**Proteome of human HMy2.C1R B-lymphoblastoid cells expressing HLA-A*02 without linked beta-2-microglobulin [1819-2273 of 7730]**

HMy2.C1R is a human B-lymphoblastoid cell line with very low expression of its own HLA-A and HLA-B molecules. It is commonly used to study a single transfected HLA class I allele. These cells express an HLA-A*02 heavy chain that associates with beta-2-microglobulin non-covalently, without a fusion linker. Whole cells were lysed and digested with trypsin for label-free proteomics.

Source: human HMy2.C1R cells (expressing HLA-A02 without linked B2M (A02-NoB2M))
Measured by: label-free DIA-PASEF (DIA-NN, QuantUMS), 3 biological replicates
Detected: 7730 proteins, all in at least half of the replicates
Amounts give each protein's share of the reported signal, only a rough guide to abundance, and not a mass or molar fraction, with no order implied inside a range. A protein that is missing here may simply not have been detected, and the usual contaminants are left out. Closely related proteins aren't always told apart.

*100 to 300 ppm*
Alpha- and gamma-adaptin-binding protein p34 (AAGAB); Protein AATF (AATF); Acyl-CoA-binding domain-containing protein 6 (ACBD6); Malonate--CoA ligase ACSF3, mitochondrial (ACSF3); Long-chain-fatty-acid--CoA ligase 1 (ACSL1); Arf-GAP domain and FG repeat-containing protein 1 (AGFG1); Adenylate kinase 4, mitochondrial (AK4); Retinal dehydrogenase 2 (ALDH1A2); Ankyrin repeat domain-containing protein 13A (ANKRD13A); AP-1 complex subunit gamma-1 (AP1G1); ADP-ribosylation factor 6 (ARF6).
Probable bifunctional dTTP/UTP pyrophosphatase/methyltransferase protein (ASMTL); Ubiquitin-like-conjugating enzyme ATG3 (ATG3); V-type proton ATPase subunit G 1 (ATP6V1G1); BRISC and BRCA1-A complex member 2 (BABAM2); Cell division cycle and apoptosis regulator protein 1 (CCAR1); Coiled-coil domain-containing protein 50 (CCDC50); Cyclin-dependent kinase 12 (CDK12); CCAAT/enhancer-binding protein zeta (CEBPZ); Centrosomal protein of 55 kDa (CEP55); Charged multivesicular body protein 1a (CHMP1A); Anamorsin (CIAPIN1).
Procollagen galactosyltransferase 1 (COLGALT1); COP9 signalosome complex subunit 8 (COPS8); Cathepsin B (CTSB); Cathepsin D (CTSD); Drebrin (DBN1); DDB1- and CUL4-associated factor 7 (DCAF7); Protein DDI1 homolog 2 (DDI2); ATP-dependent RNA helicase DDX51 (DDX51); Derlin-1 (DERL1); Diacylglycerol kinase alpha (DGKA); Delta(24)-sterol reductase (DHCR24).
Dimethyladenosine transferase (DIMT1); Deoxynucleotidyltransferase terminal-interacting protein 2 (DNTTIP2); Dolichol-phosphate mannosyltransferase subunit 3 (DPM3); D-aminoacyl-tRNA deacylase 1 (DTD1); Ethylmalonyl-CoA decarboxylase (ECHDC1); Histone-lysine N-methyltransferase EHMT1 (EHMT1); Protein FAM136A (FAM136A); Protein flightless-1 homolog (FLII); Tissue alpha-L-fucosidase (FUCA1); RNA-binding protein FXR1 (FXR1); GDP-L-fucose synthase (GFUS).
Glutaminase kidney isoform, mitochondrial (GLS); Hydroxyacylglutathione hydrolase, mitochondrial (HAGH); HBS1-like protein (HBS1L); Protein deacetylase HDAC6 (HDAC6); Haloacid dehalogenase-like hydrolase domain-containing protein 2 (HDHD2); 3-hydroxyisobutyryl-CoA hydrolase, mitochondrial (HIBCH); BLOC-2 complex member HPS6 (HPS6); Heparan sulfate 2-O-sulfotransferase 1 (HS2ST1); E3 ubiquitin-protein ligase HUWE1 (HUWE1); Intraflagellar transport protein 27 homolog (IFT27); Zinc finger protein Helios (IKZF2).
Interferon regulatory factor 8 (IRF8); Kelch-like protein 22 (KLHL22); Importin subunit alpha-7 (KPNA6); Lysosome-associated membrane glycoprotein 1 (LAMP1); Lipid droplet-associated hydrolase (LDAH); Lysophosphatidylcholine acyltransferase 1 (LPCAT1); Microtubule-actin cross-linking factor 1, isoforms 1/2/3/4/5 (MACF1); Methyl-CpG-binding domain protein 2 (MBD2); Migration and invasion enhancer 1 (MIEN1); Large ribosomal subunit protein uL24m (MRPL24); Small ribosomal subunit protein mS35 (MRPS35).
DNA mismatch repair protein Msh6 (MSH6); RNA-binding protein Musashi homolog 2 (MSI2); Myeloid-derived growth factor (MYDGF); N-alpha-acetyltransferase 25, NatB auxiliary subunit (NAA25); Negative elongation factor B (NELFB); Nuclear factor of activated T-cells, cytoplasmic 2 (NFATC2); MKI67 FHA domain-interacting nucleolar phosphoprotein (NIFK); Omega-amidase NIT2 (NIT2); Nucleolar protein 11 (NOL11); Nuclear receptor-binding protein (NRBP1); 28S rRNA (cytosine-C(5))-methyltransferase (NSUN5).
Cytosolic Fe-S cluster assembly factor NUBP2 (NUBP2); Nucleoporin p58/p45 (NUP58); Protein kinase C and casein kinase substrate in neurons protein 2 (PACSIN2); Prefoldin subunit 1 (PFDN1); Phosphorylated adapter RNA export protein (PHAX); Pyridoxal phosphate homeostasis protein (PLPBP); Protein PML (PML); Mitochondrial-processing peptidase subunit alpha (PMPCA); Peptidyl-prolyl cis-trans isomerase G (PPIG); Protein phosphatase 1A (PPM1A); U4/U6 small nuclear ribonucleoprotein Prp4 (PRPF4).
26S proteasome non-ATPase regulatory subunit 8 (PSMD8); Small ribosomal subunit protein mS39 (PTCD3); Receptor-type tyrosine-protein phosphatase C (PTPRC); Apoptosis-associated speck-like protein containing a CARD (PYCARD); Ras-related protein Rab-18 (RAB18); Ras-related protein Rab-6A (RAB6A); Ras-related protein Rab-9A (RAB9A); Ran-binding protein 3 (RANBP3); Rap1 GTPase-GDP dissociation stimulator 1 (RAP1GDS1); RNA-binding protein 28 (RBM28); Replication factor C subunit 2 (RFC2).
Regulatory factor X-associated protein (RFXAP); Protein XRP2 (RP2); U3 small nucleolar RNA-interacting protein 2 (RRP9); Replication termination factor 2 (RTF2); Protein transport protein Sec16A (SEC16A); Nucleoporin SEH1 (SEH1L); Electrogenic aspartate/glutamate antiporter SLC25A13, mitochondrial (SLC25A13); Mitochondrial thiamine pyrophosphate carrier (SLC25A19); Schlafen family member 5 (SLFN5); Synaptosomal-associated protein 29 (SNAP29); Sorting nexin-3 (SNX3).
Leukosialin (SPN); Serine palmitoyltransferase 1 (SPTLC1); Succinate--CoA ligase [ADP-forming] subunit beta, mitochondrial (SUCLA2); Synaptophysin-like protein 1 (SYPL1); Tapasin (TAPBP); Trafficking protein particle complex subunit 10 (TRAPPC10); Thymidylate synthase (TYMS); Ubiquitin conjugation factor E4 A (UBE4A); Ubiquitin domain-containing protein UBFD1 (UBFD1); Ubiquilin-1 (UBQLN1); UBX domain-containing protein 6 (UBXN6).
Ubiquinol-cytochrome c reductase complex assembly factor 2 (UQCC2); Ubiquitin-related modifier 1 (URM1); Ubiquitin carboxyl-terminal hydrolase 10 (USP10); Vesicle transport through interaction with t-SNAREs homolog 1A (VTI1A); von Willebrand factor A domain-containing protein 8 (VWA8); Zinc finger protein 182 (ZNF182).

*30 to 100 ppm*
Alanine--tRNA ligase, mitochondrial (AARS2); ATP-binding cassette sub-family D member 3 (ABCD3); ATP-binding cassette sub-family F member 3 (ABCF3); Putative protein-lysine deacylase ABHD14B (ABHD14B); ABI gene family member 3 (ABI3); Golgi resident protein GCP60 (ACBD3); Long-chain-fatty-acid--CoA ligase 5 (ACSL5); Alpha-actinin-1 (ACTN1); Activity-dependent neuroprotector homeobox protein (ADNP); ADP-dependent glucokinase (ADPGK); Glycogen debranching enzyme (AGL); 1-acyl-sn-glycerol-3-phosphate acyltransferase gamma (AGPAT3); Dolichyl-phosphate beta-glucosyltransferase (ALG5); Alpha-1,2-mannosyltransferase ALG9 (ALG9).
AP-5 complex subunit beta-1 (AP5B1); DNA dC->dU-editing enzyme APOBEC-3C (APOBEC3C); Apolipoprotein E (APOE); MICOS complex subunit MIC26 (APOO); ADP-ribosylation factor GTPase-activating protein 1 (ARFGAP1); Rho guanine nucleotide exchange factor 7 (ARHGEF7); AT-rich interactive domain-containing protein 3B (ARID3B); AT-rich interactive domain-containing protein 4B (ARID4B); Damage-control phosphatase ARMT1 (ARMT1); Actin-related protein 2/3 complex subunit 5 (ARPC5); Outer mitochondrial transmembrane helix translocase (ATAD1); Cysteine protease ATG4B (ATG4B); Sarcoplasmic/endoplasmic reticulum calcium ATPase 3 (ATP2A3); V-type proton ATPase subunit S1 (ATP6AP1).
V-type proton ATPase subunit E 1 (ATP6V1E1); BAG family molecular chaperone regulator 2 (BAG2); Protein BANP (BANP); 2-oxoisovalerate dehydrogenase subunit alpha, mitochondrial (BCKDHA); Mitochondrial chaperone BCS1 (BCS1L); BET1 homolog (BET1); B-cell linker protein (BLNK); Serine/threonine-protein kinase B-raf (BRAF); Bromodomain-containing protein 4 (BRD4); eIF5-mimic protein 1 (BZW2); Catalase (CAT); Core-binding factor subunit beta (CBFB); Coiled-coil domain-containing protein 25 (CCDC25); Coiled-coil domain-containing protein 6 (CCDC6).
CD44 antigen (CD44); T-lymphocyte activation antigen CD80 (CD80); Cyclin-dependent kinase 9 (CDK9); Coiled-coil-helix-coiled-coil-helix domain-containing protein 2 (CHCHD2); Calcium homeostasis endoplasmic reticulum protein (CHERP); Charged multivesicular body protein 4a (CHMP4A); Cold-inducible RNA-binding protein (CIRBP); CAP-Gly domain-containing linker protein 1 (CLIP1); N-acylneuraminate cytidylyltransferase (CMAS); CCR4-NOT transcription complex subunit 7 (CNOT7); Coilin (COIL); COMM domain-containing protein 2 (COMMD2); Coronin-1B (CORO1B); Crooked neck-like protein 1 (CRNKL1).
Casein kinase I isoform delta (CSNK1D); Cleavage stimulation factor subunit 2 (CSTF2); Cullin-1 (CUL1); Cullin-4A (CUL4A); Copper homeostasis protein cutC homolog (CUTC); Pre-mRNA-splicing factor CWC22 homolog (CWC22); Cytochrome b5 (CYB5A); Cytoplasmic FMR1-interacting protein 1 (CYFIP1); DCN1-like protein 1 (DCUN1D1); Probable ATP-dependent RNA helicase DDX20 (DDX20); Probable ATP-dependent RNA helicase DDX27 (DDX27); ATP-dependent RNA helicase DDX42 (DDX42); Probable ATP-dependent RNA helicase DDX52 (DDX52); ATP-dependent RNA helicase DDX54 (DDX54).
2-oxoadipate dehydrogenase complex component E1 (DHTKD1); Dynein axonemal assembly factor 5 (DNAAF5); DnaJ homolog subfamily A member 3, mitochondrial (DNAJA3); DnaJ homolog subfamily C member 11 (DNAJC11); DnaJ homolog subfamily C member 13 (DNAJC13); DnaJ homolog subfamily C member 2 (DNAJC2); UDP-N-acetylglucosamine--dolichyl-phosphate N-acetylglucosaminephosphotransferase (DPAGT1); Cytoplasmic dynein 1 light intermediate chain 1 (DYNC1LI1); Enoyl-CoA delta isomerase 2 (ECI2); Eukaryotic translation initiation factor 2A (EIF2A); Translation initiation factor eIF2B subunit delta (EIF2B4); Eukaryotic translation initiation factor 2D (EIF2D); Eukaryotic translation initiation factor 4 gamma 2 (EIF4G2); Elongator complex protein 3 (ELP3).
Exosome complex component RRP41 (EXOSC4); Exosome complex component MTR3 (EXOSC6); Exosome complex component RRP42 (EXOSC7); Exosome complex component RRP43 (EXOSC8); Protein FAM107B (FAM107B); Protein FAM118A (FAM118A); Constitutive coactivator of PPAR-gamma-like protein 1 (FAM120A); Protein FAM50A (FAM50A); Fanconi anemia group I protein (FANCI); Tumor necrosis factor receptor superfamily member 6 (FAS); Low affinity immunoglobulin epsilon Fc receptor (FCER2); FYVE, RhoGEF and PH domain-containing protein 2 (FGD2); Pre-mRNA 3'-end-processing factor FIP1 (FIP1L1); Flotillin-1 (FLOT1).
UDP-glucose 4-epimerase (GALE); Galactokinase (GALK1); Glutamine amidotransferase-like class 1 domain-containing protein 1 (GATD1); Grancalcin (GCA); Elongation factor G, mitochondrial (GFM1); GDP-mannose 4,6 dehydratase (GMDS); Guanine nucleotide-binding protein subunit alpha-13 (GNA13); Golgin subfamily A member 2 (GOLGA2); EKC/KEOPS complex subunit GON7 (GON7); Glycerophosphocholine phosphodiesterase GPCPD1 (GPCPD1); G-patch domain and KOW motifs-containing protein (GPKOW); GRIP1-associated protein 1 (GRIPAP1); General transcription factor IIF subunit 2 (GTF2F2); Guanylate kinase (GUK1).
Histone deacetylase 2 (HDAC2); Beta-hexosaminidase subunit beta (HEXB); Protein HGH1 homolog (HGH1); 3-hydroxyisobutyrate dehydrogenase, mitochondrial (HIBADH); Adenosine 5'-monophosphoramidase HINT3 (HINT3); Hexokinase-2 (HK2); Helicase-like transcription factor (HLTF); Heterogeneous nuclear ribonucleoprotein L-like (HNRNPLL); Heat shock 70 kDa protein 1-like (HSPA1L); 17S U2 SnRNP complex component HTATSF1 (HTATSF1); Interferon-induced 35 kDa protein (IFI35); Antiviral innate immune response effector IFIT1 (IFIT1); Interferon-induced transmembrane protein 3 (IFITM3); Intraflagellar transport protein 25 homolog (IFT25).
Integrin-linked kinase-associated serine/threonine phosphatase 2C (ILKAP); Inosine-5'-monophosphate dehydrogenase 1 (IMPDH1); Integrator complex subunit 9 (INTS9); Interleukin-1 receptor-associated kinase-like 2 (IRAK2); Interferon regulatory factor 2-binding protein 2 (IRF2BP2); Integrin alpha-V (ITGAV); Integrin beta-7 (ITGB7); Isovaleryl-CoA dehydrogenase, mitochondrial (IVD); Protein IWS1 homolog (IWS1); Histone acetyltransferase KAT8 (KAT8); Kinesin light chain 1 (KLC1); Ragulator complex protein LAMTOR2 (LAMTOR2); La-related protein 4B (LARP4B); La-related protein 7 (LARP7).
Lipid droplet assembly factor 1 (LDAF1); Leukocyte receptor cluster member 8 (LENG8); Leukocyte immunoglobulin-like receptor subfamily B member 1 (LILRB1); Leucine-rich repeat-containing protein 40 (LRRC40); U6 snRNA-associated Sm-like protein LSm6 (LSM6); Lysophospholipase-like protein 1 (LYPLAL1); m-AAA protease-interacting protein 1, mitochondrial (MAIP1); Mesencephalic astrocyte-derived neurotrophic factor (MANF); Mitogen-activated protein kinase 3 (MAPK3); Mitochondrial antiviral-signaling protein (MAVS); Mini-chromosome maintenance complex-binding protein (MCMBP); Mediator of RNA polymerase II transcription subunit 1 (MED1); Microfibrillar-associated protein 1 (MFAP1); Glutathione S-transferase 3, mitochondrial (MGST3).
[F-actin]-monooxygenase MICAL3 (MICAL3); MOB kinase activator 3A (MOB3A); 3-mercaptopyruvate sulfurtransferase (MPST); Large ribosomal subunit protein bL12m (MRPL12); Large ribosomal subunit protein uL15m (MRPL15); Large ribosomal subunit protein uL16m (MRPL16); Large ribosomal subunit protein bL20m (MRPL20); Large ribosomal subunit protein uL4m (MRPL4); Large ribosomal subunit protein mL46 (MRPL46); Large ribosomal subunit protein mL50 (MRPL50); Large ribosomal subunit protein mL54 (MRPL54); Large ribosomal subunit protein mL55 (MRPL55); Small ribosomal subunit protein mS22 (MRPS22); Small ribosomal subunit protein bS1m (MRPS28).
Small ribosomal subunit protein mS31 (MRPS31); Small ribosomal subunit protein mS34 (MRPS34); DNA mismatch repair protein Msh3 (MSH3); Mitochondrial carrier homolog 2 (MTCH2); Monofunctional C1-tetrahydrofolate synthase, mitochondrial (MTHFD1L); Unconventional myosin-If (MYO1F); Unconventional myosin-VI (MYO6); Alpha-N-acetylgalactosaminidase (NAGA); RNA cytidine acetyltransferase (NAT10); Condensin complex subunit 2 (NCAPH); Nuclear receptor coactivator 5 (NCOA5); Natural cytotoxicity triggering receptor 2 (NCR2); NADH dehydrogenase [ubiquinone] 1 alpha subcomplex assembly factor 3 (NDUFAF3); NADH dehydrogenase [ubiquinone] 1 beta subcomplex subunit 3 (NDUFB3).
NADH dehydrogenase [ubiquinone] 1 beta subcomplex subunit 6 (NDUFB6); NADH dehydrogenase [ubiquinone] iron-sulfur protein 7, mitochondrial (NDUFS7); Protein NipSnap homolog 2 (NIPSNAP2); NACHT, LRR and PYD domains-containing protein 2 (NLRP2); Nicotinamide/nicotinic acid mononucleotide adenylyltransferase 1 (NMNAT1); Nucleolar protein 10 (NOL10); Nucleolar protein 14 (NOP14); Nardilysin (NRDC); Ribosome biogenesis protein NSA2 homolog (NSA2); 5'-nucleotidase domain-containing protein 1 (NT5DC1); Endonuclease III-like protein 1 (NTHL1); Cytosolic Fe-S cluster assembly factor NUBP1 (NUBP1); Nucleobindin-1 (NUCB1); NudC domain-containing protein 1 (NUDCD1).
Nucleoporin Nup43 (NUP43); Nuclear pore complex protein Nup85 (NUP85); OCIA domain-containing protein 1 (OCIAD1); RNA polymerase II-associated factor 1 homolog (PAF1); PALM2-AKAP2 fusion protein (PALM2AKAP2); Poly(A) polymerase alpha (PAPOLA); Protein mono-ADP-ribosyltransferase PARP14 (PARP14); Gamma-parvin (PARVG); Prenylcysteine oxidase 1-like (PCYOX1L); Ethanolamine-phosphate cytidylyltransferase (PCYT2); Proline-, glutamic acid- and leucine-rich protein 1 (PELP1); Phosphoacetylglucosamine mutase (PGM3); 14 kDa phosphohistidine phosphatase (PHPT1); GPI-anchor transamidase component PIGS (PIGS).
Phosphatidylinositol 3-kinase catalytic subunit type 3 (PIK3C3); Phosphoinositide 3-kinase regulatory subunit 4 (PIK3R4); Peptidyl-prolyl cis-trans isomerase NIMA-interacting 4 (PIN4); PITH domain-containing protein 1 (PITHD1); Plastin-1 (PLS1); Phosphomannomutase 2 (PMM2); Polymerase delta-interacting protein 2 (POLDIP2); Polymerase delta-interacting protein 3 (POLDIP3); DNA-directed RNA polymerase I subunit RPA34 (POLR1G); Protein phosphatase methylesterase 1 (PPME1); Protein phosphatase 1 regulatory subunit 12A (PPP1R12A); Serine/threonine-protein phosphatase 2A 65 kDa regulatory subunit A beta isoform (PPP2R1B); Serine/threonine-protein phosphatase 2A 55 kDa regulatory subunit B alpha isoform (PPP2R2A); Serine/threonine-protein phosphatase 2A 56 kDa regulatory subunit gamma isoform (PPP2R5C).
Serine/threonine-protein phosphatase 2B catalytic subunit beta isoform (PPP3CB); Serine/threonine-protein phosphatase 6 regulatory subunit 1 (PPP6R1); Guanine nucleotide-exchange factor SEC12 (PREB); 5'-AMP-activated protein kinase catalytic subunit alpha-1 (PRKAA1); cAMP-dependent protein kinase catalytic subunit beta (PRKACB); Protein kinase C delta type (PRKCD); U4/U6 small nuclear ribonucleoprotein Prp3 (PRPF3); Pre-mRNA-splicing factor 38A (PRPF38A); 26S proteasome non-ATPase regulatory subunit 9 (PSMD9); Proteasome inhibitor PI31 subunit (PSMF1); Proteasome assembly chaperone 2 (PSMG2); Prostaglandin E synthase 2 (PTGES2); Ras-related protein Rab-2A (RAB2A); Rab GTPase-activating protein 1-like (RABGAP1L).
Ras-related protein Rap-1b (RAP1B); Probable arginine--tRNA ligase, mitochondrial (RARS2); Pre-mRNA-splicing factor RBM22 (RBM22); RNA-binding protein 34 (RBM34); RNA-binding protein 4 (RBM4); Transcription factor p65 (RELA); Reticulophagy regulator 3 (RETREG3); Serine/threonine-protein kinase RIO2 (RIOK2); Ribonuclease H2 subunit A (RNASEH2A); Pseudouridylate synthase RPUSD2 (RPUSD2); Ribosomal RNA processing protein 1 homolog A (RRP1); RNA 3'-terminal phosphate cyclase (RTCA); Reticulon-3 (RTN3); RUN and FYVE domain-containing protein 1 (RUFY1).
Phosphatidylinositol-3-phosphatase SAC1 (SACM1L); Small COPII coat GTPase SAR1B (SAR1B); Ribosome maturation protein SBDS (SBDS); Secretory carrier-associated membrane protein 1 (SCAMP1); Secretory carrier-associated membrane protein 4 (SCAMP4); Saccharopine dehydrogenase-like oxidoreductase (SCCPDH); Sec1 family domain-containing protein 1 (SCFD1); Sec1 family domain-containing protein 2 (SCFD2); Retinoid-inducible serine carboxypeptidase (SCPEP1); SCY1-like protein 2 (SCYL2); Protein SDA1 homolog (SDAD1); 45 kDa calcium-binding protein (SDF4); Protein transport protein Sec23A (SEC23A); Protein transport protein Sec24A (SEC24A).
Protein transport protein Sec24B (SEC24B); Protein transport protein Sec24D (SEC24D); Translocation protein SEC62 (SEC62); Semaphorin-7A (SEMA7A); Endophilin-A2 (SH3GL1); Endophilin-B1 (SH3GLB1); Sialate O-acetylesterase (SIAE); Sigma non-opioid intracellular receptor 1 (SIGMAR1); Solute carrier family 12 member 6 (SLC12A6); Solute carrier family 2, facilitated glucose transporter member 3 (SLC2A3); SWI/SNF complex subunit SMARCC2 (SMARCC2); Structural maintenance of chromosomes protein 2 (SMC2); SNW domain-containing protein 1 (SNW1); Sorting nexin-1 (SNX1).
Sorting nexin-2 (SNX2); Protein SON (SON); C-Jun-amino-terminal kinase-interacting protein 4 (SPAG9); Serine/arginine-rich splicing factor 11 (SRSF11); RNA polymerase II subunit A C-terminal domain phosphatase SSU72 (SSU72); Cohesin subunit SA-2 (STAG2); STAM-binding protein (STAMBP); Syntaxin-binding protein 2 (STXBP2); SURP and G-patch domain-containing protein 2 (SUGP2); Antigen peptide transporter 1 (TAP1); F-box-like/WD repeat-containing protein TBL1XR1 (TBL1XR1); TATA-box-binding protein (TBP); Transcription elongation regulator 1 (TCERG1); Telomeric repeat-binding factor 2 (TERF2).
Testis-expressed protein 10 (TEX10); Protein TFG (TFG); THUMP domain-containing protein 1 (THUMPD1); Triokinase/FMN cyclase (TKFC); Transmembrane protein 126A (TMEM126A); Putative divalent cation/proton antiporter TMEM165 (TMEM165); Cell cycle control protein 50A (TMEM30A); Thymosin beta-10 (TMSB10); Mitochondrial import receptor subunit TOM70 (TOMM70); Nucleoprotein TPR (TPR); E3 ubiquitin-protein ligase TRIM22 (TRIM22); CCA tRNA nucleotidyltransferase 1, mitochondrial (TRNT1); Thioredoxin, mitochondrial (TXN2); UDP-N-acetylhexosamine pyrophosphorylase (UAP1).
Ubiquitin-conjugating enzyme E2 G1 (UBE2G1); Ubiquitin-conjugating enzyme E2 G2 (UBE2G2); Ubiquilin-2 (UBQLN2); UBX domain-containing protein 4 (UBXN4); Uridine 5'-monophosphate synthase (UMPS); Regulator of nonsense transcripts 2 (UPF2); Cytochrome b-c1 complex subunit 8 (UQCRQ); Ubiquitin carboxyl-terminal hydrolase 48 (USP48); U3 small nucleolar RNA-associated protein 18 homolog (UTP18); Vacuolar protein-sorting-associated protein 25 (VPS25); Vacuolar protein sorting-associated protein VTA1 homolog (VTA1); WASH complex subunit 2C (WASHC2C); WASH complex subunit 4 (WASHC4); Serine/threonine-protein kinase WNK1 (WNK1).
DNA repair protein XRCC1 (XRCC1); YTH domain-containing family protein 1 (YTHDF1); YTH domain-containing family protein 2 (YTHDF2); Zinc finger CCHC domain-containing protein 9 (ZCCHC9); DBIRD complex subunit ZNF326 (ZNF326); Zinc finger Ran-binding domain-containing protein 2 (ZRANB2).